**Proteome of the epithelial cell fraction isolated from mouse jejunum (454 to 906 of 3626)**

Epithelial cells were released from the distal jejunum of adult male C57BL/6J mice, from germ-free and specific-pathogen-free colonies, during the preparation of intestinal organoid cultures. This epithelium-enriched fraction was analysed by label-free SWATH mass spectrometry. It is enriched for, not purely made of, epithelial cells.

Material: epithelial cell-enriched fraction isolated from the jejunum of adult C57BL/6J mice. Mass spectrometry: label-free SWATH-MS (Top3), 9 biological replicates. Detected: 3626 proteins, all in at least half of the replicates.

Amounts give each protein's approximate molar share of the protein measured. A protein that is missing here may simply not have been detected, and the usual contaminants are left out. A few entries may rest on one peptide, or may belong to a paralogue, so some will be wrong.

rank	gene	name	share (%)
454	Ndufa10	NADH dehydrogenase [ubiquinone] 1 alpha subcomplex subunit 10, mitochondrial	0.044
455	Hsd17b10	3-hydroxyacyl-CoA dehydrogenase type-2	0.044
456	Atp2a2	Sarcoplasmic/endoplasmic reticulum calcium ATPase 2	0.044
457	Chchd3	MICOS complex subunit Mic19	0.044
458	Npc2	NPC intracellular cholesterol transporter 2	0.044
459	Slc25a20	Mitochondrial carnitine/acylcarnitine carrier protein	0.044
460	Ywhae	14-3-3 protein epsilon	0.044
461	Nans	N-acetylneuraminate-9-phosphate synthase	0.043
462	Tm9sf3	Transmembrane 9 superfamily member 3	0.043
463	Sod2	Superoxide dismutase [Mn], mitochondrial	0.043
464	Lman1	Protein ERGIC-53	0.043
465	Tardbp	TAR DNA-binding protein 43	0.043
466	Eef1g	Elongation factor 1-gamma	0.043
467	Aifm1	Apoptosis-inducing factor 1, mitochondrial	0.043
468	Epb41l3	Band 4.1-like protein 3	0.043
469	Reep6	Receptor expression-enhancing protein 6	0.043
470	Eif3b	Eukaryotic translation initiation factor 3 subunit B	0.043
471	Dsg2	Desmoglein-2	0.042
472	Ndufs8	NADH dehydrogenase [ubiquinone] iron-sulfur protein 8, mitochondrial	0.042
473	Cryl1	Lambda-crystallin homolog	0.042
474	Srsf2	Serine/arginine-rich splicing factor 2	0.042
475	Sri	Sorcin	0.042
476	Ndufa13	NADH dehydrogenase [ubiquinone] 1 alpha subcomplex subunit 13	0.042
477	Dync1h1	Cytoplasmic dynein 1 heavy chain 1	0.042
478	Iars1	Isoleucine--tRNA ligase, cytoplasmic	0.042
479	Glrx	Glutaredoxin-1	0.042
480	Coro1b	Coronin-1B	0.042
481	Raly	RNA-binding protein Raly	0.042
482	Timm13	Mitochondrial import inner membrane translocase subunit Tim13	0.041
483	Pdzk1	Na(+)/H(+) exchange regulatory cofactor NHE-RF3	0.041
484	Samm50	Sorting and assembly machinery component 50 homolog	0.041
485	Aldh6a1	Methylmalonate-semialdehyde/malonate-semialdehyde dehydrogenase [acylating], mitochondrial	0.041
486	Khsrp	Far upstream element-binding protein 2	0.041
487	Lypla1	Acyl-protein thioesterase 1	0.041
488	Cnpy2	Protein canopy homolog 2	0.041
489	Syncrip	Heterogeneous nuclear ribonucleoprotein Q	0.041
490	Pa2g4	Proliferation-associated protein 2G4	0.041
491	Ndufa8	NADH dehydrogenase [ubiquinone] 1 alpha subcomplex subunit 8	0.041
492	Mthfd1	C-1-tetrahydrofolate synthase, cytoplasmic	0.04
493	Hnrnpul2	Heterogeneous nuclear ribonucleoprotein U-like protein 2	0.04
494	Ndufb11	NADH dehydrogenase [ubiquinone] 1 beta subcomplex subunit 11, mitochondrial	0.04
495	Coro1c	Coronin-1C	0.04
496	Tmpo	Lamina-associated polypeptide 2, isoforms beta/delta/epsilon/gamma	0.04
497	Chchd2	Coiled-coil-helix-coiled-coil-helix domain-containing protein 2	0.04
498	Cct3	T-complex protein 1 subunit gamma	0.04
499	Ppa1	Inorganic pyrophosphatase	0.04
500	Psmd3	26S proteasome non-ATPase regulatory subunit 3	0.04
501	Cisd1	CDGSH iron-sulfur domain-containing protein 1	0.04
502	Psme1	Proteasome activator complex subunit 1	0.04
503	Lad1	Ladinin-1	0.04
504	Acadl	Long-chain specific acyl-CoA dehydrogenase, mitochondrial	0.04
505	Slc25a10	Mitochondrial dicarboxylate carrier	0.04
506	Prdx2	Peroxiredoxin-2	0.04
507	Ndufb9	NADH dehydrogenase [ubiquinone] 1 beta subcomplex subunit 9	0.039
508	Tmed10	Transmembrane emp24 domain-containing protein 10	0.039
509	Maob	Amine oxidase [flavin-containing] B	0.039
510	Capza1	F-actin-capping protein subunit alpha-1	0.039
511	Lasp1	LIM and SH3 domain protein 1	0.039
512	Oxct1	Succinyl-CoA:3-ketoacid coenzyme A transferase 1, mitochondrial	0.039
513	Fahd1	Oxaloacetate tautomerase FAHD1, mitochondrial	0.039
514	Cct2	T-complex protein 1 subunit beta	0.039
515	Gls	Glutaminase kidney isoform, mitochondrial	0.039
516	Acp6	Lysophosphatidic acid phosphatase type 6	0.039
517	Ndufs5	NADH dehydrogenase [ubiquinone] iron-sulfur protein 5	0.039
518	Iqgap2	Ras GTPase-activating-like protein IQGAP2	0.039
519	Dgat1	Diacylglycerol O-acyltransferase 1	0.039
520	Rpl32	Large ribosomal subunit protein eL32	0.039
521	Tubb5	Tubulin beta-5 chain	0.039
522	Cct8	T-complex protein 1 subunit theta	0.039
523	Eml4	Echinoderm microtubule-associated protein-like 4	0.039
524	Dbi	Acyl-CoA-binding protein	0.038
525	St3gal4	CMP-N-acetylneuraminate-beta-galactosamide-alpha-2,3-sialyltransferase 4	0.038
526	Arhgdia	Rho GDP-dissociation inhibitor 1	0.038
527	Hint1	Adenosine 5'-monophosphoramidase HINT1	0.038
528	Pnp	Purine nucleoside phosphorylase	0.038
529	Erp29	Endoplasmic reticulum resident protein 29	0.038
530	Pcbp2	Poly(rC)-binding protein 2	0.038
531	Atic	Bifunctional purine biosynthesis protein ATIC	0.038
532	Clic5	Chloride intracellular channel protein 5	0.038
533	Arrb2	Beta-arrestin-2	0.038
534	Akr1c13	Aldo-keto reductase family 1 member C13	0.038
535	Ap2a2	AP-2 complex subunit alpha-2	0.038
536	Ephx1	Epoxide hydrolase 1	0.038
537	Tomm70	Mitochondrial import receptor subunit TOM70	0.038
538	Golm1	Golgi membrane protein 1	0.038
539	Tuba4a	Tubulin alpha-4A chain	0.038
540	Cldn7	Claudin-7	0.038
541	Gpx1	Glutathione peroxidase 1	0.038
542	Cdhr5	Cadherin-related family member 5	0.038
543	Cct6a	T-complex protein 1 subunit zeta	0.038
544	Pgam1	Phosphoglycerate mutase 1	0.037
545	Kpnb1	Importin subunit beta-1	0.037
546	Pgk1	Phosphoglycerate kinase 1	0.037
547	Plxnb2	Plexin-B2	0.037
548	Txndc17	Thioredoxin domain-containing protein 17	0.037
549	Hexa	Beta-hexosaminidase subunit alpha	0.037
550	Ndufa6	NADH dehydrogenase [ubiquinone] 1 alpha subcomplex subunit 6	0.037
551	Hsd17b12	Very-long-chain 3-oxoacyl-CoA reductase	0.037
552	Etfdh	Electron transfer flavoprotein-ubiquinone oxidoreductase, mitochondrial	0.037
553	Nars1	Asparagine--tRNA ligase, cytoplasmic	0.037
554	Pdxdc1	Pyridoxal-dependent decarboxylase domain-containing protein 1	0.037
555	Sec61a1	Protein transport protein Sec61 subunit alpha isoform 1	0.037
556	Ndufa9	NADH dehydrogenase [ubiquinone] 1 alpha subcomplex subunit 9, mitochondrial	0.037
557	Rps11	Small ribosomal subunit protein uS17	0.036
558	Cox7a1	Cytochrome c oxidase subunit 7A1, mitochondrial	0.036
559	Psmb1	Proteasome subunit beta type-1	0.036
560	Trap1	Heat shock protein 75 kDa, mitochondrial	0.036
561	Npc1l1	NPC1-like intracellular cholesterol transporter 1	0.036
562	Erlin2	Erlin-2	0.036
563	Pck2	Phosphoenolpyruvate carboxykinase [GTP], mitochondrial	0.036
564	Sec61b	Protein transport protein Sec61 subunit beta	0.036
565	Copb2	Coatomer subunit beta'	0.036
566	Aco1	Cytoplasmic aconitate hydratase	0.036
567	Prpf40a	Pre-mRNA-processing factor 40 homolog A	0.036
568	Atp5mk	ATP synthase F(0) complex subunit k, mitochondrial	0.036
569	Txndc5	Thioredoxin domain-containing protein 5	0.036
570	Gsta3	Glutathione S-transferase A3	0.036
571	Rbm39	RNA-binding protein 39	0.036
572	Thrap3	Thyroid hormone receptor-associated protein 3	0.036
573	Ctsd	Cathepsin D	0.035
574	Aldh3a2	Aldehyde dehydrogenase family 3 member A2	0.035
575	Myo7b	Unconventional myosin-VIIb	0.035
576	Ctsz	Cathepsin Z	0.035
577	Uba6	Ubiquitin-like modifier-activating enzyme 6	0.035
578	Vapb	Vesicle-associated membrane protein-associated protein B	0.035
579	Cmpk1	UMP-CMP kinase	0.035
580	Ddx21	Nucleolar RNA helicase 2	0.035
581	Psma1	Proteasome subunit alpha type-1	0.035
582	Mif	Macrophage migration inhibitory factor	0.034
583	Tm9sf4	Transmembrane 9 superfamily member 4	0.034
584	Slc3a1	Amino acid transporter heavy chain SLC3A1	0.034
585	Nomo1	BOS complex subunit NOMO1	0.034
586	Acot13	Acyl-coenzyme A thioesterase 13	0.034
587	Rpl18a	Large ribosomal subunit protein eL20	0.034
588	Gstp1	Glutathione S-transferase P 1	0.034
589	Psmc4	26S proteasome regulatory subunit 6B	0.034
590	Atp5if1	ATPase inhibitor, mitochondrial	0.034
591	Rps13	Small ribosomal subunit protein uS15	0.034
592	Uap1l1	UDP-N-acetylhexosamine pyrophosphorylase-like protein 1	0.034
593	Rabl3	Rab-like protein 3	0.034
594	Ceacam1	Cell adhesion molecule CEACAM1	0.034
595	Slc25a1	Tricarboxylate transport protein, mitochondrial	0.034
596	Ywhah	14-3-3 protein eta	0.034
597	Hsp90aa1	Heat shock protein HSP 90-alpha	0.034
598	Arpc1b	Actin-related protein 2/3 complex subunit 1B	0.034
599	Snu13	NHP2-like protein 1	0.034
600	Cyp2d26	Cytochrome P450 2D26	0.033
601	Cenpv	Centromere protein V	0.033
602	Lum	Lumican	0.033
603	Slc25a15	Mitochondrial ornithine transporter 1	0.033
604	Sult1b1	Sulfotransferase 1B1	0.033
605	Cdhr2	Cadherin-related family member 2	0.033
606	Plin3	Perilipin-3	0.033
607	Entpd5	Ectonucleoside triphosphate diphosphohydrolase 5	0.033
608	Atp5mg	ATP synthase F(0) complex subunit g, mitochondrial	0.033
609	Mydgf	Myeloid-derived growth factor	0.033
610	Top1	DNA topoisomerase 1	0.033
611	Psme2	Proteasome activator complex subunit 2	0.032
612	Cpt1a	Carnitine O-palmitoyltransferase 1, liver isoform	0.032
613	Npm1	Nucleophosmin	0.032
614	Plgrkt	Plasminogen receptor (KT)	0.032
615	Psmc2	26S proteasome regulatory subunit 7	0.032
616	Chp1	Calcineurin B homologous protein 1	0.032
617	Ech1	Delta(3,5)-Delta(2,4)-dienoyl-CoA isomerase, mitochondrial	0.032
618	Ctsa	Lysosomal protective protein	0.032
619	Rps5	Small ribosomal subunit protein uS7	0.032
620	Atp2b1	Plasma membrane calcium-transporting ATPase 1	0.032
621	Reg3b	Regenerating islet-derived protein 3-beta	0.032
622	Vat1	Synaptic vesicle membrane protein VAT-1 homolog	0.032
623	Ctsc	Dipeptidyl peptidase 1	0.032
624	Snd1	Staphylococcal nuclease domain-containing protein 1	0.032
625	Cct5	T-complex protein 1 subunit epsilon	0.032
626	Mlec	Malectin	0.032
627	Sf3b3	Splicing factor 3B subunit 3	0.032
628	Myo6	Unconventional myosin-VI	0.032
629	Ethe1	Persulfide dioxygenase ETHE1, mitochondrial	0.032
630	Ndufs4	NADH dehydrogenase [ubiquinone] iron-sulfur protein 4, mitochondrial	0.032
631	Ptges3	Prostaglandin E synthase 3	0.032
632	Cotl1	Coactosin-like protein	0.032
633	Dnpep	Aspartyl aminopeptidase	0.032
634	Ctnna2	Catenin alpha-2	0.032
635	Tkfc	Triokinase/FMN cyclase	0.032
636	Snrpe	Small nuclear ribonucleoprotein E	0.032
637	Esd	S-formylglutathione hydrolase	0.032
638	Acsf2	Medium-chain acyl-CoA ligase ACSF2, mitochondrial	0.032
639	Rbm14	RNA-binding protein 14	0.031
640	Acsl3	Fatty acid CoA ligase Acsl3	0.031
641	Rps24	Small ribosomal subunit protein eS24	0.031
642	Tor1aip2	Torsin-1A-interacting protein 2	0.031
643	Twf1	Twinfilin-1	0.031
644	Nsf	Vesicle-fusing ATPase	0.031
645	Fus	RNA-binding protein FUS	0.031
646	Tubb4b	Tubulin beta-4B chain	0.031
647	Dhrs7b	Dehydrogenase/reductase SDR family member 7B	0.031
648	Ces1f	Carboxylesterase 1F	0.031
649	Cdipt	CDP-diacylglycerol--inositol 3-phosphatidyltransferase	0.031
650	Ilvbl	2-hydroxyacyl-CoA lyase 2	0.031
651	Slc44a4	Choline transporter-like protein 4	0.031
652	Tst	Thiosulfate sulfurtransferase	0.031
653	Ube2n	Ubiquitin-conjugating enzyme E2 N	0.03
654	Itgb1	Integrin beta-1	0.03
655	Rab10	Ras-related protein Rab-10	0.03
656	Park7	Parkinson disease protein 7 homolog	0.03
657	Ndufa7	NADH dehydrogenase [ubiquinone] 1 alpha subcomplex subunit 7	0.03
658	Eno3	Beta-enolase	0.03
659	Grpel1	GrpE protein homolog 1, mitochondrial	0.03
660	Ephx2	Bifunctional epoxide hydrolase 2	0.03
661	Bpnt1	3'(2'),5'-bisphosphate nucleotidase 1	0.03
662	Hmgb2	High mobility group protein B2	0.03
663	Ndufa2	NADH dehydrogenase [ubiquinone] 1 alpha subcomplex subunit 2	0.03
664	Acss1	Acetyl-coenzyme A synthetase 2-like, mitochondrial	0.03
665	Rpl36a	Large ribosomal subunit protein eL42	0.03
666	Hmgcl	Hydroxymethylglutaryl-CoA lyase, mitochondrial	0.03
667	Stip1	Stress-induced-phosphoprotein 1	0.03
668	Cobl	Protein cordon-bleu	0.03
669	Tmod3	Tropomodulin-3	0.03
670	Cbr1	Carbonyl reductase [NADPH] 1	0.03
671	Ifi30	Gamma-interferon-inducible lysosomal thiol reductase	0.03
672	Psmd6	26S proteasome non-ATPase regulatory subunit 6	0.03
673	Rab6a	Ras-related protein Rab-6A	0.03
674	Dhcr7	7-dehydrocholesterol reductase	0.03
675	Ugt1a1	UDP-glucuronosyltransferase 1A1	0.03
676	F11r	Junctional adhesion molecule A	0.03
677	Lonp1	Lon protease homolog, mitochondrial	0.03
678	B4galnt1	Beta-1,4 N-acetylgalactosaminyltransferase 1	0.03
679	Ruvbl1	RuvB-like 1	0.03
680	Eif2s1	Eukaryotic translation initiation factor 2 subunit 1	0.029
681	Ap2b1	AP-2 complex subunit beta	0.029
682	Pacsin2	Protein kinase C and casein kinase substrate in neurons protein 2	0.029
683	Psma3	Proteasome subunit alpha type-3	0.029
684	Fkbp4	Peptidyl-prolyl cis-trans isomerase FKBP4	0.029
685	Eef1a2	Elongation factor 1-alpha 2	0.029
686	Cct4	T-complex protein 1 subunit delta	0.029
687	Fasn	Fatty acid synthase	0.029
688	Rab2a	Ras-related protein Rab-2A	0.029
689	Pdcd6ip	Programmed cell death 6-interacting protein	0.029
690	Prpf19	Pre-mRNA-processing factor 19	0.029
691	Hspa4	Heat shock 70 kDa protein 4	0.029
692	Ddx17	Probable ATP-dependent RNA helicase DDX17	0.029
693	Neu1	Sialidase-1	0.029
694	Rpl28	Large ribosomal subunit protein eL28	0.029
695	Txndc12	Thioredoxin domain-containing protein 12	0.029
696	Aldh1a1	Aldehyde dehydrogenase 1A1	0.029
697	Ivd	Isovaleryl-CoA dehydrogenase, mitochondrial	0.029
698	Rbp2	Retinol-binding protein 2	0.029
699	Sf3b1	Splicing factor 3B subunit 1	0.029
700	Psmb5	Proteasome subunit beta type-5	0.029
701	Snrpd2	Small nuclear ribonucleoprotein Sm D2	0.029
702	Psma6	Proteasome subunit alpha type-6	0.028
703	Anxa11	Annexin A11	0.028
704	Ptges2	Prostaglandin E synthase 2	0.028
705	Eif3c	Eukaryotic translation initiation factor 3 subunit C	0.028
706	Cth	Cystathionine gamma-lyase	0.028
707	Rac1	Ras-related C3 botulinum toxin substrate 1	0.028
708	Cnnm4	Metal transporter CNNM4	0.028
709	Dnah3	Dynein axonemal heavy chain 3	0.028
710	Eif5b	Eukaryotic translation initiation factor 5B	0.028
711	Asah1	Acid ceramidase	0.028
712	Ncln	BOS complex subunit NCLN	0.028
713	Nt5c3b	7-methylguanosine phosphate-specific 5'-nucleotidase	0.028
714	Lta4h	Leukotriene A-4 hydrolase	0.028
715	Ap1b1	AP-1 complex subunit beta-1	0.028
716	Snrpg	Small nuclear ribonucleoprotein G	0.028
717	Afg3l2	Mitochondrial inner membrane m-AAA protease component AFG3L2	0.028
718	Gfpt1	Glutamine--fructose-6-phosphate aminotransferase [isomerizing] 1	0.028
719	Psmb2	Proteasome subunit beta type-2	0.028
720	Manf	Mesencephalic astrocyte-derived neurotrophic factor	0.028
721	Psma5	Proteasome subunit alpha type-5	0.028
722	Hdlbp	Vigilin	0.028
723	Itgb4	Integrin beta-4	0.028
724	Tmigd1	Transmembrane and immunoglobulin domain-containing protein 1	0.028
725	Gpi	Glucose-6-phosphate isomerase	0.028
726	Rnps1	RNA-binding protein with serine-rich domain 1	0.028
727	Set	Protein SET	0.028
728	Aldh1l1	Cytosolic 10-formyltetrahydrofolate dehydrogenase	0.028
729	Rab18	Ras-related protein Rab-18	0.028
730	Smc2	Structural maintenance of chromosomes protein 2	0.028
731	Ppp2r1a	Serine/threonine-protein phosphatase 2A 65 kDa regulatory subunit A alpha isoform	0.027
732	Cap1	Adenylyl cyclase-associated protein 1	0.027
733	Snrnp200	U5 small nuclear ribonucleoprotein 200 kDa helicase	0.027
734	U2af2	Splicing factor U2AF 65 kDa subunit	0.027
735	Espn	Espin	0.027
736	Arcn1	Coatomer subunit delta	0.027
737	Atp6v1a	V-type proton ATPase catalytic subunit A	0.027
738	Lgals3bp	Galectin-3-binding protein	0.027
739	Stt3b	Dolichyl-diphosphooligosaccharide--protein glycosyltransferase subunit STT3B	0.027
740	Galnt7	N-acetylgalactosaminyltransferase 7	0.027
741	Casp1	Caspase-1	0.027
742	Nfu1	NFU1 iron-sulfur cluster scaffold homolog, mitochondrial	0.027
743	Dhrs1	Dehydrogenase/reductase SDR family member 1	0.027
744	Gemin5	Gem-associated protein 5	0.027
745	Nectin2	Nectin-2	0.026
746	Hnrnph2	Heterogeneous nuclear ribonucleoprotein H2	0.026
747	Msra	Mitochondrial peptide methionine sulfoxide reductase	0.026
748	Pebp1	Phosphatidylethanolamine-binding protein 1	0.026
749	Pipox	Peroxisomal sarcosine oxidase	0.026
750	Arhgap1	Rho GTPase-activating protein 1	0.026
751	Itln1	Intelectin-1a	0.026
752	Mapk3	Mitogen-activated protein kinase 3	0.026
753	Hmgb1	High mobility group protein B1	0.026
754	Baiap2l1	BAR/IMD domain-containing adapter protein 2-like 1	0.026
755	Rab8a	Ras-related protein Rab-8A	0.026
756	Plcd1	1-phosphatidylinositol 4,5-bisphosphate phosphodiesterase delta-1	0.026
757	Gda	Guanine deaminase	0.026
758	Rcc1	Regulator of chromosome condensation	0.026
759	Cyp4b1	Cytochrome P450 4B1	0.026
760	Slc12a2	Solute carrier family 12 member 2	0.026
761	Snrpd1	Small nuclear ribonucleoprotein Sm D1	0.026
762	Atp5f1e	ATP synthase F(1) complex subunit epsilon, mitochondrial	0.026
763	Cgn	Cingulin	0.026
764	Dars1	Aspartate--tRNA ligase, cytoplasmic	0.026
765	Uggt1	UDP-glucose:glycoprotein glucosyltransferase 1	0.026
766	Aldh16a1	Aldehyde dehydrogenase family 16 member A1	0.026
767	Itga3	Integrin alpha-3	0.026
768	Txnrd1	Thioredoxin reductase 1, cytoplasmic	0.026
769	Csnk1a1	Casein kinase I isoform alpha	0.026
770	Bcap31	B-cell receptor-associated protein 31	0.026
771	Fuca1	Tissue alpha-L-fucosidase	0.026
772	Eps8	Epidermal growth factor receptor kinase substrate 8	0.026
773	Sult1d1	Sulfotransferase 1 family member D1	0.026
774	Slc25a22	Mitochondrial glutamate carrier 1	0.026
775	Prdm16	Histone-lysine N-methyltransferase PRDM16	0.025
776	Kars1	Lysine--tRNA ligase	0.025
777	Coa3	Cytochrome c oxidase assembly factor 3 homolog, mitochondrial	0.025
778	Dctn2	Dynactin subunit 2	0.025
779	Copa	Coatomer subunit alpha	0.025
780	Eif6	Eukaryotic translation initiation factor 6	0.025
781	Gsdmd	Gasdermin-D	0.025
782	Scpep1	Retinoid-inducible serine carboxypeptidase	0.025
783	Nipsnap3b	Protein NipSnap homolog 3B	0.025
784	Hsph1	Heat shock protein 105 kDa	0.025
785	Abat	4-aminobutyrate aminotransferase, mitochondrial	0.025
786	Lgals3	Galectin-3	0.025
787	Snx9	Sorting nexin-9	0.025
788	Abcg2	Broad substrate specificity ATP-binding cassette transporter ABCG2	0.025
789	Rars1	Arginine--tRNA ligase, cytoplasmic	0.025
790	Ghitm	Growth hormone-inducible transmembrane protein	0.025
791	Atad3a	ATPase family AAA domain-containing protein 3A	0.025
792	Mogs	Mannosyl-oligosaccharide glucosidase	0.025
793	Rnpep	Aminopeptidase B	0.025
794	Psmb4	Proteasome subunit beta type-4	0.025
795	Acad11	Acyl-CoA dehydrogenase family member 11	0.025
796	Eps8l2	Epidermal growth factor receptor kinase substrate 8-like protein 2	0.025
797	Cmas	N-acylneuraminate cytidylyltransferase	0.025
798	Agpat2	1-acyl-sn-glycerol-3-phosphate acyltransferase beta	0.025
799	Qdpr	Dihydropteridine reductase	0.025
800	Ehd4	EH domain-containing protein 4	0.025
801	Snrnp70	U1 small nuclear ribonucleoprotein 70 kDa	0.025
802	Naga	Alpha-N-acetylgalactosaminidase	0.025
803	Plbd1	Phospholipase B-like 1	0.025
804	Cubn	Cubilin	0.025
805	Gpx2	Glutathione peroxidase 2	0.025
806	Ggt1	Glutathione hydrolase 1 proenzyme	0.025
807	Rbm47	RNA-binding protein 47	0.024
808	Lgals9	Galectin-9	0.024
809	Trim28	Transcription intermediary factor 1-beta	0.024
810	Heph	Hephaestin	0.024
811	Dnajc3	DnaJ homolog subfamily C member 3	0.024
812	Atp6v1b2	V-type proton ATPase subunit B, brain isoform	0.024
813	Fbl	rRNA 2'-O-methyltransferase fibrillarin	0.024
814	Tjp2	Tight junction protein 2	0.024
815	M6pr	Cation-dependent mannose-6-phosphate receptor	0.024
816	Lrpprc	Leucine-rich PPR motif-containing protein, mitochondrial	0.024
817	Gnai3	Guanine nucleotide-binding protein G(i) subunit alpha-3	0.024
818	St13	Hsc70-interacting protein	0.024
819	Bak1	Bcl-2 homologous antagonist/killer	0.024
820	Flii	Protein flightless-1 homolog	0.024
821	Ndufc2	NADH dehydrogenase [ubiquinone] 1 subunit C2	0.024
822	Dhx15	ATP-dependent RNA helicase DHX15	0.024
823	Coq9	Ubiquinone biosynthesis protein COQ9, mitochondrial	0.024
824	Snrnp40	U5 small nuclear ribonucleoprotein 40 kDa protein	0.024
825	Pof1b	Protein POF1B	0.024
826	Ap2m1	AP-2 complex subunit mu	0.024
827	Clic1	Chloride intracellular channel protein 1	0.024
828	Sec11a	Signal peptidase complex catalytic subunit SEC11A	0.024
829	Rtn3	Reticulon-3	0.024
830	Add1	Alpha-adducin	0.024
831	Nsdhl	Sterol-4-alpha-carboxylate 3-dehydrogenase, decarboxylating	0.024
832	Aars1	Alanine--tRNA ligase, cytoplasmic	0.024
833	Dlat	Dihydrolipoyllysine-residue acetyltransferase component of pyruvate dehydrogenase complex, mitochondrial	0.024
834	Tomm40	Mitochondrial import receptor subunit TOM40 homolog	0.024
835	Bphl	Serine hydrolase BPHL	0.024
836	Cyp4f14	Leukotriene-B4 omega-hydroxylase 3	0.024
837	Rpl29	Large ribosomal subunit protein eL29	0.024
838	Psmd2	26S proteasome non-ATPase regulatory subunit 2	0.024
839	Copb1	Coatomer subunit beta	0.024
840	Srrt	Serrate RNA effector molecule homolog	0.024
841	Coa7	Cytochrome c oxidase assembly factor 7	0.024
842	Dhrs11	Dehydrogenase/reductase SDR family member 11	0.024
843	Hnrnpa0	Heterogeneous nuclear ribonucleoprotein A0	0.024
844	Ptbp3	Polypyrimidine tract-binding protein 3	0.024
845	Comt	Catechol O-methyltransferase	0.024
846	Mtx2	Metaxin-2	0.024
847	Sf3a1	Splicing factor 3A subunit 1	0.024
848	Acad9	Complex I assembly factor ACAD9, mitochondrial	0.023
849	Prxl2b	Prostamide/prostaglandin F synthase	0.023
850	Nme2	Nucleoside diphosphate kinase B	0.023
851	Ruvbl2	RuvB-like 2	0.023
852	Podnl1	Podocan-like protein 1	0.023
853	Arf6	ADP-ribosylation factor 6	0.023
854	Pmpcb	Mitochondrial-processing peptidase subunit beta	0.023
855	Adk	Adenosine kinase	0.023
856	Cnn1	Calponin-1	0.023
857	Snrpa1	U2 small nuclear ribonucleoprotein A'	0.023
858	Add3	Gamma-adducin	0.023
859	Hint2	Adenosine 5'-monophosphoramidase HINT2	0.023
860	Pc	Pyruvate carboxylase, mitochondrial	0.023
861	Tjp1	Tight junction protein 1	0.023
862	G3bp1	Ras GTPase-activating protein-binding protein 1	0.023
863	Calml4	Calmodulin-like protein 4	0.023
864	Ndufab1	Acyl carrier protein, mitochondrial	0.023
865	Serhl	Serine hydrolase-like protein	0.023
866	Ehd1	EH domain-containing protein 1	0.023
867	Eftud2	116 kDa U5 small nuclear ribonucleoprotein component	0.023
868	Ncstn	Nicastrin	0.023
869	Nipsnap1	Protein NipSnap homolog 1	0.023
870	Rab14	Ras-related protein Rab-14	0.023
871	Eif3d	Eukaryotic translation initiation factor 3 subunit D	0.023
872	Hp1bp3	Heterochromatin protein 1-binding protein 3	0.023
873	Magt1	Dolichyl-diphosphooligosaccharide--protein glycosyltransferase subunit MAGT1	0.023
874	Pon3	Serum paraoxonase/lactonase 3	0.023
875	Q91V76	Ester hydrolase C11orf54 homolog	0.023
876	Aimp1	Aminoacyl tRNA synthase complex-interacting multifunctional protein 1	0.023
877	Vcl	Vinculin	0.023
878	Fhl1	Four and a half LIM domains protein 1	0.023
879	Cd2ap	CD2-associated protein	0.023
880	Sdhd	Succinate dehydrogenase [ubiquinone] cytochrome b small subunit, mitochondrial	0.023
881	Gpt	Alanine aminotransferase 1	0.023
882	Faah	Fatty-acid amide hydrolase 1	0.023
883	Psma7	Proteasome subunit alpha type-7	0.023
884	Skp1	S-phase kinase-associated protein 1	0.023
885	Sarnp	SAP domain-containing ribonucleoprotein	0.023
886	Slc10a2	Ileal sodium/bile acid cotransporter	0.023
887	Gna13	Guanine nucleotide-binding protein subunit alpha-13	0.023
888	Nup133	Nuclear pore complex protein Nup133	0.022
889	Dazap1	DAZ-associated protein 1	0.022
890	Sec31a	Protein transport protein Sec31A	0.022
891	Treh	Trehalase	0.022
892	Ndufs7	NADH dehydrogenase [ubiquinone] iron-sulfur protein 7, mitochondrial	0.022
893	Dnaja2	DnaJ homolog subfamily A member 2	0.022
894	St14	Suppressor of tumorigenicity 14 protein homolog	0.022
895	Rmdn3	Regulator of microtubule dynamics protein 3	0.022
896	Nnt	NAD(P) transhydrogenase, mitochondrial	0.022
897	Hnrnph1	Heterogeneous nuclear ribonucleoprotein H	0.022
898	Eif4g1	Eukaryotic translation initiation factor 4 gamma 1	0.022
899	Prodh	Proline dehydrogenase 1, mitochondrial	0.022
900	Got1	Aspartate aminotransferase, cytoplasmic	0.022
901	Clu	Clusterin	0.022
902	Glod5	Glyoxalase domain-containing protein 5	0.022
903	Gucy2c	Guanylyl cyclase C	0.022
904	Nop56	Nucleolar protein 56	0.022
905	Dnajb11	DnaJ homolog subfamily B member 11	0.022
906	Ush1c	Harmonin	0.022